# Macaca fascicularis PABPC1 (Polyadenylate-binding protein)

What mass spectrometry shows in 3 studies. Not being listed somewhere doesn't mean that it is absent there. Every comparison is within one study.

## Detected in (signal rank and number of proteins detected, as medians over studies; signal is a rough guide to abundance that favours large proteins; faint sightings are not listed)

• cerebral cortex | no. 650 of 5300 (1 study)
• liver | no. 600 of 4300 (1 study)
• spinal cord | no. 700 of 5200 (1 study)

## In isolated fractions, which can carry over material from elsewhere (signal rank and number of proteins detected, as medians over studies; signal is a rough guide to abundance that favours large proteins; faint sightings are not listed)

• cerebral cortex, synaptosomes | no. 510 of 7900 (1 study)